Title: Saccharomyces cerevisiae RLP7 (Ribosome biogenesis protein RLP7)

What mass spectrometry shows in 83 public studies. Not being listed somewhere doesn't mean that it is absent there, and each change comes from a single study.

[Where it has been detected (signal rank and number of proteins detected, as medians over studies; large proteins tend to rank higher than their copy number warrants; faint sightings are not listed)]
cultured cells — no. 850 of 3200 (71 studies, middle half 680 to 1200)

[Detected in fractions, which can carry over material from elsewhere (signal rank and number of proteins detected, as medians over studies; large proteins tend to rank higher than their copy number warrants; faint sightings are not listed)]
cultured cells, chromatin — no. 290 of 4300 (2 studies, 190 to 380)
cultured cells, 78,000 g pellet — no. 260 of 2800 (1 study)
cultured cells, pellet fraction (high molecular weight complexes) — no. 150 of 830 (1 study)
cultured cells, size-exclusion fraction 5 (high molecular weight) — no. 160 of 610 (1 study)
cultured cells, size-exclusion fraction 6 (high molecular weight) — no. 170 of 580 (1 study)
cultured cells, crude membranes — no. 420 of 3500 (1 study)
cultured cells, 24,000 g pellet — no. 450 of 3400 (1 study)
cultured cells, ER membranes, Rtn1 immunoisolation — no. 320 of 1600 (1 study)
cultured cells, insoluble fraction — no. 470 of 3000 (2 studies, 300 to 630)
cultured cells, soluble fraction — no. 460 of 2700 (1 study)
cultured cells, ribosomes — no. 390 of 1900 (1 study)
cultured cells, nucleus — no. 550 of 3400 (2 studies, 380 to 710)
cultured cells, 12,000 g pellet — no. 760 of 3600 (1 study)
cultured cells, mitochondria — no. 810 of 3000 (1 study)
cultured cells, 1,000 g pellet — no. 950 of 3900 (1 study)
cultured cells, 6,000 g pellet — no. 1000 of 4000 (1 study)

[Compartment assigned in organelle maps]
nucleus — yeast cells

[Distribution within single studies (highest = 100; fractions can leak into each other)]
fractions of cultured cells: ER membranes, Rtn1 immunoisolation 100, crude membranes 44, whole 22, carbonate-washed membranes 8
fractions of cultured cells: 78,000 g pellet 100, 24,000 g pellet 59, 1,000 g pellet 35, 12,000 g pellet 34, down to cytosol 22

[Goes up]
30 min recovery vs YPE growth, wild type, in Saccharomyces cerevisiae cells: 1.7× (n=3)
2 h recovery vs YPE growth, wild type, in Saccharomyces cerevisiae cells: 2.4× (n=3)

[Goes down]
tunicamycin (4 h) vs untreated, in wild-type Saccharomyces cerevisiae cells grown in SCD medium: 3.9× (n=4)
rpn4 deletion vs wild type, both untreated, in wild-type Saccharomyces cerevisiae cells grown in SCD medium: 1.6× (n=4)
tunicamycin (4 h) vs untreated, in rpn4 deletion cells, in wild-type Saccharomyces cerevisiae cells grown in SCD medium: 3.1× (n=4)
37 °C for 30 min vs 25 °C, in soluble fraction of Saccharomyces cerevisiae cultures: 2.8× (n=6)
37 °C for 30 min then recovery at 25 °C vs 25 °C, in soluble fraction of Saccharomyces cerevisiae cultures: 2.3× (n=3)
46 °C for 10 min vs 25 °C, in soluble fraction of Saccharomyces cerevisiae cultures: quantified only in 25 °C (n=3)
Zeocin vs untreated, in wild-type cells, in chromatin fraction of alpha-factor G1-arrested Saccharomyces cerevisiae cells: 1.6× (n=3)
42 °C for 60 min vs 25 °C, wild type, in Saccharomyces cerevisiae cells: 2.3× (n=3)
42 °C for 60 min vs 25 °C, Hsf1-depleted Msn2/4-deleted cells, in Saccharomyces cerevisiae cells: 2.5× (n=3)
37 °C for 60 min vs 25 °C, Hsf1-depleted Msn2/4-deleted cells, in Saccharomyces cerevisiae cells: 2.1× (n=3)
Hsf1 depletion with Msn2/Msn4 deletion vs wild type, at 42 °C for 60 min, in Saccharomyces cerevisiae cells: 3.1× (n=3); this study has 2 more such comparisons
2 h glycerol at 37°C vs glucose, wild type, in Saccharomyces cerevisiae BY4741 cells: 2.1× (n=4)
atg13 pho81 double deletion vs wild type, both under phosphate starvation, in Saccharomyces cerevisiae W303-derived yeast cells: 1.7× (n=3)
8 mM DTT (2 h) vs untreated, in whole-cell homogenate of Saccharomyces cerevisiae (strain SSY122) cells grown in SCD medium: 2.5× (n=3)
2 ug/ml tunicamycin (3 h) vs untreated, in whole-cell homogenate of Saccharomyces cerevisiae (strain SSY122) cells grown in SCD medium: 2.5× (n=3)
ethanol vs glucose as carbon source, wild type, in Saccharomyces cerevisiae cells: 1.7× (n=4)
prior heat shock vs no heat shock, 20 h glucose starvation, in haploid Saccharomyces cerevisiae cells grown in SCD medium: 1.8× (n=4)

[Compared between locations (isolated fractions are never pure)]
pellet vs supernatant fraction, unstressed, in high-speed sedimentation fractions of cross-linked lysate of Saccharomyces cerevisiae cells expressing Myc-tagged Tpk3: 9.2× higher (n=3)
Elo3-isolated ER membranes vs whole cell lysate, in Saccharomyces cerevisiae cells expressing Elo3 bait grown in SCD complete medium: 3.1× lower (n=3)
Rtn1-isolated ER membranes vs whole cell lysate, in Saccharomyces cerevisiae cells expressing Rtn1 bait grown in SCD complete medium: 2.9× lower (n=3)

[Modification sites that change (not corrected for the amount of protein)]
S278 phosphorylation (P40693): nitrogen starvation vs exponential growth, wild type, in Saccharomyces cerevisiae wild-type cells grown in synthetic dextrose complete medium: 2.2× lower (n=6)
T120 phosphorylation (P40693): heat shock vs exponential growth, both untreated, in Saccharomyces cerevisiae cells grown in SD medium: quantified only in heat shock untreated (n=3)